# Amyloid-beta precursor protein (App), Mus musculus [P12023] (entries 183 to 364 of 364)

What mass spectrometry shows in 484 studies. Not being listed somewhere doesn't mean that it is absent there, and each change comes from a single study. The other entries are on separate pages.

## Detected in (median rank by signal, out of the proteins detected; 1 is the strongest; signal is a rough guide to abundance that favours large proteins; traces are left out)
  testis — rank 5000 of 8400 (3 studies, 4000 to 5300)
  liver — rank 4400 of 6600 (9 studies, middle half 2800 to 4500)
  BV-2 cells — rank 4300 of 6200 (3 studies, 3100 to 4900)
  CD8+ T cells — rank 5100 of 7700 (1 study)
  blood progenitor cells — rank 5500 of 8300 (1 study)

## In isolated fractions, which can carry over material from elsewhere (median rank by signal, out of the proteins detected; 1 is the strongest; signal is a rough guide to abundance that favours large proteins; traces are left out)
  8661 pancreatic cancer cells, culture medium — rank 11 of 2600 (1 study)
  9091 pancreatic cancer cells, culture medium — rank 15 of 2700 (1 study)
  primary neurons, secretome — rank 3 of 97 (1 study)
  Renca cells, extracellular vesicles — rank 10 of 840 (1 study)
  primary neurons, culture medium — rank 13 of 470 (1 study)
  keratinocytes, culture medium — rank 13 of 330 (1 study)
  Melan-a cells, culture medium — rank 22 of 850 (1 study)
  prostate organoids, culture medium — rank 14 of 310 (1 study)
  MC3T3-E1 osteoblasts, extracellular vesicles — rank 22 of 650 (1 study)
  reprogrammed hepatocytes, culture medium — rank 38 of 1700 (1 study)
  pancreatic cancer cell lines, culture medium — rank 27 of 650 (1 study)
  pancreatic cancer cells, culture medium — rank 63 of 2800 (1 study)
  Tm1 cells, culture medium — rank 39 of 940 (1 study)
  cerebrospinal fluid, depleted of abundant proteins — rank 19 of 220 (1 study)
  C2C12 myotubes, culture medium — rank 71 of 1200 (1 study)
  astrocytes, culture medium — rank 140 of 3400 (1 study)
  SCLC cells, extracellular vesicles — rank 110 of 2300 (1 study)
  dermal fibroblasts, culture medium — rank 60 of 510 (3 studies, 48 to 85)
  cortical cultures, culture medium — rank 160 of 2500 (1 study)
  MC38 cells, culture medium — rank 140 of 1800 (1 study)
  brain endothelial cells, culture medium — rank 160 of 2000 (1 study)
  embryonic fibroblasts, culture medium — rank 170 of 2200 (2 studies, 110 to 230)
  3T3-J2 fibroblasts, culture medium — rank 130 of 1100 (1 study)
  fibroblasts, culture medium — rank 220 of 1900 (2 studies, 190 to 250)
  brain, peptide fraction (molecular weight cut-off filtrate) — rank 180 of 630 (1 study)
  cancer-associated fibroblasts, culture medium — rank 440 of 3400 (1 study)
  brain, extracellular vesicles — rank 310 of 1700 (4 studies, 280 to 490)
  gonadal white adipocytes, culture medium — rank 650 of 6900 (1 study)
  cerebral cortex, cytosol — rank 730 of 8200 (1 study)
  brain, membranes — rank 540 of 4300 (2 studies, 420 to 660)
  bone marrow neutrophils, neutrophil extracellular traps (Mus musculus with SFTS virus) — rank 540 of 4200 (1 study)
  B16-F10 cells, extracellular vesicles — rank 340 of 1500 (1 study)
  lung, extracellular vesicles — rank 480 of 2600 (1 study)
  lung, nuclear extract — rank 870 of 7400 (1 study)
  hippocampus, cytosol — rank 920 of 7800 (1 study)
  spinal cord, insoluble fraction — rank 670 of 3800 (1 study)
  cortical cultures, culture medium (Mus musculus with Human alphaherpesvirus 1) — rank 560 of 2600 (1 study)
  bone marrow-derived dendritic cells, phagosomes — rank 550 of 2300 (1 study)
  B16-F1R2 cells, extracellular vesicles — rank 460 of 1500 (1 study)
  cerebral cortex, synaptosomes — rank 940 of 6400 (2 studies, 830 to 1100)
  kidney, nuclear extract — rank 1000 of 7200 (1 study)
  cortical neuron neurites, neurites — rank 820 of 4500 (1 study)
  hippocampus, synaptosomes — rank 920 of 4800 (3 studies, 48 to 1100)
  brain, synaptoneurosomes — rank 910 of 4300 (1 study)
  brain and spinal cord, myelin — rank 950 of 4400 (1 study)
  cerebral cortex, synaptoneurosomes — rank 1400 of 8600 (1 study)
  dermal microvascular endothelial cells, extracellular vesicles — rank 850 of 3300 (1 study)
  cortical neuron soma, soma — rank 1100 of 5800 (1 study)
  frontal cortex, synaptosomes — rank 890 of 3000 (1 study)
  inferior colliculus, synaptosome-enriched P2 fraction — rank 1100 of 4700 (1 study)
  striatum, synaptosomes — rank 1500 of 7800 (1 study)
  bone marrow, membranes — rank 1700 of 8500 (1 study)
  mesothelial cells, membranes — rank 1800 of 6000 (1 study)

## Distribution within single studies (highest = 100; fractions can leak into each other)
  brain 100, kidney 76, liver 27
  lung 100, kidney 60
  brain 100, kidney 51, liver 31
  brain 100, lung 65, kidney 50, gonadal adipose tissue 27, down to liver 14
  dorsal spinal cord 100, dorsal root ganglion 93, sciatic nerve 75, paw skin 22
  fractions of 4T1 cells: motile vesicles 100, 2800 g pellet 70, blebbisomes 35, large extracellular vesicles 23, down to small extracellular vesicles 12

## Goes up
  low-quality vs standard-quality feeder layer, medium at 6 h, in conditioned medium of lethally irradiated mouse 3T3-J2 fibroblast feeder cells: 1.9-fold (n=3)
  low-quality vs standard-quality feeder layer, medium at 16 h, in conditioned medium of lethally irradiated mouse 3T3-J2 fibroblast feeder cells: 3.8-fold (n=3)
  obese vs lean mice, ultracentrifugation-isolated AdEVs, in adipocyte-derived extracellular vesicles from epididymal white adipose tissue of male C57BL/6J mice, isolated by ultracentrifugation: 2.4-fold (n=4)
  obese vs lean mice, SEC-isolated AdEVs, in adipocyte-derived extracellular vesicles from epididymal white adipose tissue of male C57BL/6J mice, isolated by size-exclusion chromatography: 2.3-fold (n=4)
  Compound 27 Elovl1 inhibitor (5 days) vs vehicle, in cytoplasmic fraction of bone marrow cells from INR leukemic mice co-cultured with bone marrow endothelial cells: 1.5-fold (n=3)
  LPS vs unstimulated, in neutrophil extracellular traps released by mouse bone marrow neutrophils: 1.6-fold (n=3)
  3xTg Alzheimer's model vs wild type, in cortex and hippocampus of mouse brain: 2.3-fold (n=3)
  germline Ucp1 knockout vs wild type, in brown adipose tissue of adult mice: 1.4-fold (n=8)
  high-fat diet vs normal chow diet, in interscapular brown adipose tissue of mice: 1.9-fold (n=4)
  sorafenib vs DMSO, in C2C12 mouse myotubes: 2.7-fold (n=3)
  APP transgenic vs wild type, both vehicle-treated, in cortical membrane fraction of female B6C3F1/J mice, reconstituted in peptidiscs: 3.2-fold (n=3)
  5xFAD transgenic vs wild type, at 5 months of age, in cortex of mice: 1.6-fold (n=6)
  5xFAD transgenic vs wild type, at 8 months of age, in cortex of mice: 1.9-fold (n=6)
  ZNG1 mutant vs wild type, both with Beng50, in cultured mouse cells with mutant ZNG1 vs cultured mouse cells with wild-type ZNG1: 2.5-fold (n=4)
  CYLD-deficient vs wild-type, day 3 of reprogramming, in mouse embryonic fibroblasts and early iPSC colonies during reprogramming with Yamanaka factors: 2.3-fold (n=3)
  CYLD-deficient vs wild-type, day 4 of reprogramming, in mouse embryonic fibroblasts and early iPSC colonies during reprogramming with Yamanaka factors: 2.4-fold (n=3)
  Clpp knockout vs control, both with non-targeting siRNA, in immortalized mouse embryonic fibroblasts: quantified only in CLPP KO (n=3)
  50 nM rapamycin (40 h) vs DMSO in Elp3 knockout cells, in mouse EPP2 pancreatic cancer cells with doxycycline-induced Cas9: 1.6-fold (n=5)
  AAV wild-type Rbm20 vs PBS, in wild-type mice, in hearts of mice: 1.7-fold (n=4)
  Rbm20-R636Q homozygous (DCM) vs wild type, both given PBS, in hearts of mice: 1.4-fold (n=4)
  TGFB1 vs untreated, in wild-type hepatocytes, in conditioned medium (secretome) of cultured wild-type mouse hepatocytes: 3.8-fold (n=4)
  3xTg-AD vs non-transgenic, both vehicle-treated, at circadian time CT14, in hippocampal tissue of adult mice: 4-fold (n=4)
  5xFAD transgenic vs wild type, at 2 months of age, in hippocampus of mice: 1.8-fold (n=6)
  pilocarpine (24 h) vs sham, in hippocampus of adult male C57BL/6N mice: 1.4-fold (n=4)
  5xFAD vs wild type, in hippocampus of mice: 3.6-fold (n=6)
  5xFAD vs wild type, both placebo-treated, in P2 crude membrane fraction of hippocampus from mice: 2.7-fold (n=7)
  high-fat diet-induced obesity vs chow-fed control, in inguinal white adipose tissue of adult male C57BL/6J mice: 1.9-fold (n=5)
  K6W-Ub transgenic vs wild type, at postnatal day 1, in whole lenses of postnatal day 1 C57BL/6J mice: 1.4-fold (n=3)
  DEN-induced tumor vs saline-treated liver, in mitochondria isolated from liver of adult C3H/HeJ mice: 4.5-fold (n=8)
  DEN-induced tumor vs nontumor tissue of DEN-treated mice, in mitochondria isolated from liver of adult C3H/HeJ mice: 5.7-fold (n=9)
  CDAHFD vs regular chow, in liver of mice: 1.8-fold (n=6)
  CCl4 vs olive oil control, in liver of male C57BL/6 mice: 1.7-fold (n=3)
  hepatocyte Tsc1 knockout with RagA GTP vs wild type, in livers of adult female mice after 24 h fasting: 1.5-fold (n=4)
  liver-specific Lonp1 knockout vs wild type, in liver of mice: 2.4-fold (n=3)
  hepatocyte-specific Atg7 knockout vs control, in cytoplasmic fraction of livers from 3-month-old C57BL/6 mice: 5.8-fold
  HCC recurrence vs no recurrence, in distant normal liver tissue of mice with hepatocellular carcinoma: 4.9-fold (n=7)
  32 °C vs 37 °C, both in 350 mOsm/l medium, in quiescent primary lung fibroblasts from mice, grown to confluence in culture: 1.5-fold (n=2)
  IL-4 and IL-33 vs untreated, in cultured primary mouse mast cells: 9.8-fold (n=4)
  low arginine vs normal arginine medium, both with GCN2iB, in mouse MBEC4 brain microvascular endothelial cells: 1.7-fold (n=3)
  osmotic stress (sucrose 450 mosm/L, 24 h) vs control medium, both mock transfected, in mouse embryonic fibroblast (MEF) cells: 5-fold (n=5)
  osmotic stress (sucrose 450 mosm/L, 24 h) vs control medium, both Bpgm knockdown, in mouse embryonic fibroblast (MEF) cells: 6.1-fold (n=5)
  Cln3Δex7/8 homozygous vs control, at 12 months of age, in acutely isolated (CD11b MACS) microglia from mice: 2-fold (n=4)
  bafilomycin A1 vs mock, in MutuDC dendritic cell line from mouse: 17-fold (n=3)
  E17 vs E15.5, in polysome fraction from neocortex of CD-1 mice: 1.8-fold (n=3)
  cerulein-induced acute pancreatitis vs sham, in pancreas of mice: 1.5-fold (n=6)
  beta-cell Vps41 knockout vs floxed control, in pancreatic islets of female mice: 3.7-fold (n=3)
  ERK inhibitor (24 h) vs DMSO, in primary myoblasts isolated from mouse gastrocnemius muscle and expanded in culture: 2.6-fold (n=3)
  Mfn2 knockout vs control, at 8 weeks, in YFP-high sorted Purkinje neurons of mice: 1.8-fold (n=3)
  Pkp2 conditional knockout vs control, in right ventricle of mice: 1.4-fold (n=5)
  zygotene vs leptotene spermatocytes, in sorted male germ cells from mouse testis: 2.9-fold (n=3)
  NHWD870 (4 mg/kg, 3 weeks) vs untreated, in testis of six-week-old male C57 mice: 1.7-fold (n=3)

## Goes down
  50 uM H2O2 for 6 h vs untreated, in mouse 661W photoreceptor-derived cells: 1.4-fold (n=3)
  50 uM H2O2 for 12 h vs untreated, in mouse 661W photoreceptor-derived cells: 1.6-fold (n=3)
  trametinib plus nintedanib (3 days) vs untreated, in secreted proteins in concentrated culture supernatant of mouse 9091 pancreatic cancer cells: 4.5-fold (n=3)
  trametinib plus nintedanib (7 days) vs untreated, in secreted proteins in concentrated culture supernatant of mouse 9091 pancreatic cancer cells: 5-fold (n=3)
  day 17 vs day 15, in amniotic fluid of mouse fetuses: 2.5-fold (n=3)
  day 17 vs day 11, in amniotic fluid of mouse fetuses: 3.2-fold (n=3)
  high-fat diet vs normal chow diet, in aorta arch of adult male Ldlr-/- mice: 2.8-fold (n=5)
  high-fat diet vs regular chow diet, 6 months, in aorta of Ldlr-deficient mice: 2.7-fold (n=4)
  FOXO inhibitor vs none, both under mTOR inhibitor for 2 days, in single pre-implantation mouse embryos: 2.5-fold (n=5)
  GATA-2 -77 enhancer mutant vs wild type, in FACS-sorted blood progenitor cells from mice: 3-fold (n=3)
  H. pylori gavage (4 weeks) vs water gavage, in serum of mice: 6.8-fold (n=6)
  Compound 27 Elovl1 inhibitor (7 days) vs vehicle, in membrane fraction of bone marrow cells from INR leukemic mice co-cultured with bone marrow endothelial cells: 1.9-fold (n=3)
  oxaliplatin (50 uM, 48 h) vs vehicle, in cultured dorsal root ganglion explants of adult wild-type mice: 1.6-fold (n=4)
  oxaliplatin (25 uM, 48 h) vs vehicle, in cultured dorsal root ganglion explants of adult wild-type mice: 1.6-fold (n=4)
  day 3 vs day 0 of reprogramming, wild-type, in mouse embryonic fibroblasts and early iPSC colonies during reprogramming with Yamanaka factors: 2.3-fold (n=3)
  0.5 mM glyoxal (24 h) vs untreated, in SV40-immortalized mouse embryonic fibroblasts: 1.8-fold (n=4)
  200 nM halofuginone (5 h) vs untreated, in eIF2α S/S cells, in mouse embryonic fibroblasts with wild-type eIF2α (S/S): 2.4-fold (n=2)
  200 nM halofuginone (5 h) vs untreated, in eIF2α A/A cells, in mouse embryonic fibroblasts with non-phosphorylatable eIF2α (S51A, A/A): 2.2-fold (n=2)
  Lonp1 siRNA knockdown vs non-targeting siRNA, both in Clpp knockout cells, in immortalized mouse embryonic fibroblasts: quantified only in CLPP KO (n=3)
  CLPP siRNA vs non-targeting control siRNA, in mouse embryonic fibroblasts: 3.1-fold (n=4)
  1.5 mM IMT (48 h) vs untreated control, in mouse embryonic fibroblasts: 4.9-fold (n=4)
  cyclopiazonic acid (36 h) vs untreated, in cranial motor neurons induced from mouse embryonic stem cells: 1.4-fold (n=2)
  medium from Atg7 knockout adipocytes vs medium from wild type adipocytes, both on high-fat diet, in medium conditioned for 24 h by gonadal white adipose tissue adipocytes from high-fat-diet-fed mice: 3-fold (n=4)
  differentiated enterocyte-like state (Wnt inhibition with IWP-2) vs crypt-like state (Wnt stimulation with CHIR99021), in mini-gut organoids grown from mouse Lgr5+ intestinal stem cells in Matrigel: 3.8-fold (n=3)
  differentiated enterocyte-like state (Wnt inhibition with IWP-2) vs crypt-like state (Wnt stimulation with CHIR99021), in culture medium of mini-gut organoids grown from mouse Lgr5+ intestinal stem cells: 5.2-fold (n=2)
  differentiated (Wnt inhibition, IWP-2) vs crypt-like (Wnt stimulation, CHIR99021), in mini-gut organoids grown in Matrigel from mouse Lgr5+ intestinal stem cells: 3.8-fold (n=3)
  NPLC0393 vs no NPLC0393, both with CCl4, in liver of male C57BL/6 mice: 1.5-fold (n=3)
  Neisseria OMVs (50 µg/mL, 24 h) vs PBS, in mouse macrophages in culture: 1.6-fold (n=3)
  Ba-EVs (periodontitis model) vs control EVs, in extracellular vesicles from mouse macrophage cultures: 1.6-fold (n=3)
  BB94 vs DMSO, in conditioned medium of cultured pancreatic cancer cells derived from KPCP mouse tumors: 3.7-fold (n=3)
  siRNA knockdown vs negative control siRNA, in cultured NG2-positive pericytes from mouse skin: 1.7-fold (n=3)
  24 h 2D culture of primary hepatocytes vs whole liver, in primary hepatocytes isolated from liver of adult male C57BL/6NTac mice and 2D-cultured vs liver of adult male C57BL/6NTac mice: 2.1-fold (n=8)

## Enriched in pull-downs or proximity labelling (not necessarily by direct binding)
  TurboID pull-down vs general negative control, in TurboID streptavidin pull-downs from mouse embryonic fibroblast cells: 3.7-fold (n=5)
  anti-IgLON5 antibody-induced IgLON5 cluster proximity labeling vs control IgG labeling, in primary hippocampal neurons from wild-type neonatal mice cultured to DIV12, biotinylated by antibody-guided proximity labeling: 4.8-fold (n=4)

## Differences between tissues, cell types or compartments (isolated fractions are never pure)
  MoVes vs small EVs, in extracellular vesicles from mouse 4T1 breast cancer cells: 9.4-fold higher (n=3)
  MoVes vs large EVs, in extracellular vesicles from mouse 4T1 breast cancer cells: 3.7-fold higher (n=3)
  brain capillary fraction vs whole brain lysate, in Mus musculus: 1.6-fold lower (n=4)
  cerebellum vs frontal cortex, in Mus musculus: 1.6-fold lower (n=8)
  cTECs vs mTECs, in Mus musculus: 1.5-fold lower (n=3)
  dentate gyrus granule cells vs CA pyramidal cells, in Mus musculus: 2.1-fold lower (n=2)
  kidney vs brain, in Mus musculus: 2-fold lower (n=2)
  kidney vs liver, ZT4, in Mus musculus nuclear extract: 12-fold higher (n=3)
  kidney vs liver, ZT7, in Mus musculus nuclear extract: 7.7-fold higher (n=3)
  kidney vs liver, ZT10, in Mus musculus nuclear extract: 5-fold higher (n=3)
  liver vs brain, in Mus musculus: 3.7-fold lower (n=2)
  liver vs brain, in Mus musculus: 3.2-fold lower (n=2)
  lung vs liver, ZT7, in Mus musculus nuclear extract: 13-fold higher (n=3)
  lung vs liver, ZT10, in Mus musculus nuclear extract: 13-fold higher (n=3)
  nucleus vs cytosol, in mouse neural stem cells: 1.6-fold higher (n=4)
  sorted mast cells vs total peritoneal exudate cells, in Mus musculus: 2.6-fold lower (n=6)

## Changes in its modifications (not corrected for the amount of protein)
  S370 O-GalNAc glycosylation (P12023): Galnt3 knockout vs wild type, in submandibular gland of six-month-old male mice: 2.3-fold lower (n=2)
  S441 phosphorylation (P12023): TNF vs untreated, both insulin-stimulated, in mouse 3T3-L1 adipocytes differentiated in culture: 2.6-fold higher (n=4)
  S441 phosphorylation (P12023): TNF vs untreated, both unstimulated, in mouse 3T3-L1 adipocytes differentiated in culture: 2.9-fold higher (n=4)
  T352 O-GalNAc glycosylation (P12023): Galnt3 knockout vs wild type, in submandibular gland of six-month-old male mice: 1.3-fold lower (n=2)
  T353 O-GalNAc glycosylation (P12023): Galnt3 knockout vs wild type, in submandibular gland of six-month-old male mice: 2.5-fold lower (n=2)
  T366 O-GalNAc glycosylation (P12023): Galnt3 knockout vs wild type, in submandibular gland of six-month-old female mice: 9.5-fold higher (n=2)
  T366 O-GalNAc glycosylation (P12023): Galnt3 knockout vs wild type, in submandibular gland of six-month-old male mice: 16-fold higher (n=2)
  T367 O-GalNAc glycosylation (P12023): Galnt3 knockout vs wild type, in submandibular gland of six-month-old female mice: 1.5-fold higher (n=2)
  T367 O-GalNAc glycosylation (P12023): Galnt3 knockout vs wild type, in submandibular gland of six-month-old male mice: 2.5-fold higher (n=2)
  T371 O-GalNAc glycosylation (P12023): Galnt3 knockout vs wild type, in submandibular gland of six-month-old female mice: 2-fold lower (n=2)
  T371 O-GalNAc glycosylation (P12023): Galnt3 knockout vs wild type, in submandibular gland of six-month-old male mice: 2.2-fold lower (n=2)
  T602 O-GalNAc glycosylation (P12023): Galnt3 knockout vs wild type, in submandibular gland of six-month-old male mice: 1.5-fold lower (n=2)
  T633 O-GalNAc glycosylation (P12023): Galnt3 knockout vs wild type, in submandibular gland of six-month-old male mice: 1.9-fold lower (n=2)
  T663 O-GalNAc glycosylation (P12023): Galnt3 knockout vs wild type, in submandibular gland of six-month-old female mice: 4.6-fold lower (n=2)
  T663 O-GalNAc glycosylation (P12023): Galnt3 knockout vs wild type, in submandibular gland of six-month-old male mice: 11-fold lower (n=2)
  T743 phosphorylation (P12023): TrkC D240A;D242A knock-in vs wild type, in hippocampus of 4-week-old mice: 1.4-fold lower (n=4)
  Y757 phosphotyrosine (P12023): Fgfr2 lacking exon 18 vs full-length Fgfr2, in mouse NMuMG mammary epithelial cells stably expressing the indicated construct: 2.7-fold lower (n=3)